Title: At1g32730 (Electron carrier/iron ion-binding protein), Arabidopsis thaliana

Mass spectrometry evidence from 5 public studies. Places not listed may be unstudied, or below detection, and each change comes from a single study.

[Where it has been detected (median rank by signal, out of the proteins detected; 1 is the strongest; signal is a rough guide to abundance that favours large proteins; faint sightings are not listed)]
* whole plant | no. 3900 of 10000 (1 study)
* seedling | no. 4000 of 5800 (1 study)

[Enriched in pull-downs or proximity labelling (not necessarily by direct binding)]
* SWP73B-YFP pull-down vs YFP-only control [anti-GFP pull-downs from three-week-old Arabidopsis thaliana plants]: 130x (n=6)
* BSH-YFP pull-down vs YFP-only control [anti-GFP pull-downs from three-week-old Arabidopsis thaliana plants]: 490x (n=4)
* histone H2B-TurboID pull-down vs nuclear TurboID-YFP control [biotin-labelled streptavidin pull-downs from transgenic Arabidopsis thaliana seedlings expressing nuclear TurboID-YFP]: 4.3x (n=3)
* AP1 pull-down vs YFP alone [GFP-trap pull-downs from nuclei of Arabidopsis thaliana shoot tissue]: 4.8x (n=3)
* CHR4 pull-down vs YFP alone [GFP-trap pull-downs from nuclei of Arabidopsis thaliana shoot tissue]: 7.8x (n=3)